## Salmo salar LOC106606097 – RNA-binding protein cabeza-like [A0A1S3S0N2]

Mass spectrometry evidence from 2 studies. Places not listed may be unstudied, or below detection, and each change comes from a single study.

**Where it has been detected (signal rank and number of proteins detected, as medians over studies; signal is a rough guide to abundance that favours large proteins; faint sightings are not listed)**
skin mucus	rank 270 of 860 (1 study)
optic tectum	rank 2600 of 9400 (1 study)
telencephalon	rank 3000 of 9700 (1 study)
pituitary gland	rank 3300 of 9400 (1 study)
medulla oblongata	rank 3300 of 9100 (1 study)
cerebellum	rank 3600 of 9300 (1 study)